Equus caballus ubiquitinyl hydrolase 1 (USP9X)

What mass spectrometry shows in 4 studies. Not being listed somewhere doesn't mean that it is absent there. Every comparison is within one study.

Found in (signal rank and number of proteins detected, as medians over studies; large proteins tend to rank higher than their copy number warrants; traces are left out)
* myofibroblasts; #1000 of 3200 (1 study)
* left atrium; #1200 of 3800 (2 studies, 830 to 1500)
* left ventricle; #1200 of 3600 (2 studies, 1100 to 1300)
* right atrium; #1300 of 3900 (2 studies)
* right ventricle; #1500 of 4600 (1 study)
* deep digital flexor tendon; #2400 of 3900 (1 study)